HAG2, Histone acetyltransferase type B catalytic subunit, Arabidopsis thaliana

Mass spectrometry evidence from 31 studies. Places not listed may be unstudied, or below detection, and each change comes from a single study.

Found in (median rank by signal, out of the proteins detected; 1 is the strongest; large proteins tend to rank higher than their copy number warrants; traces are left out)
- mature pollen | rank 610 of 3700 (1 study)
- cell suspension culture | rank 800 of 4800 (1 study)
- cultured cells | rank 1300 of 3500 (3 studies, 970 to 1400)
- seed | rank 2100 of 7800 (1 study)
- embryo | rank 1100 of 1900 (1 study)
- root | rank 2500 of 6600 (5 studies, 1300 to 3300)
- leaf | rank 2000 of 4000 (2 studies, 1800 to 2300)
- shoot | rank 2800 of 5200 (4 studies, 2000 to 3500)
- seedling | rank 2800 of 5200 (10 studies, middle half 2500 to 3100)
- whole plant | rank 2900 of 4800 (4 studies, 2000 to 4000)

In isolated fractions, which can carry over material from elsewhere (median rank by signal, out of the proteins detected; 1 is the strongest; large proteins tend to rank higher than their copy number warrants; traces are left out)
- cell suspension culture, soluble fraction | rank 670 of 6000 (1 study)
- seed, polysomes | rank 1500 of 5300 (1 study)

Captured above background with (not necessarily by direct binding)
- streptavidin pull-downs from biotin-treated 7-day-old Arabidopsis thaliana seedlings; GBPL3-TurboID-3HA pull-down vs wild-type control pull-down: 2.1-fold (n=2)
- GFP-trap pull-downs from nuclei of Arabidopsis thaliana shoot tissue; CHR4 pull-down vs YFP alone: 4.4-fold (n=3)